**Caenorhabditis elegans gcy-28 (Receptor-type guanylate cyclase gcy-28)**

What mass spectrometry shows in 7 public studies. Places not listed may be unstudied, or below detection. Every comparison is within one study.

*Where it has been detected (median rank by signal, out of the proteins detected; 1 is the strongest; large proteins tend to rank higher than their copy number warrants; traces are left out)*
- whole organism — no. 1800 of 4100 (2 studies, 750 to 2800)
- young adult — no. 2500 of 5200 (2 studies)
- whole animal — no. 3300 of 5500 (2 studies, 3100 to 3500)
- L4 larva — no. 4100 of 6000 (1 study)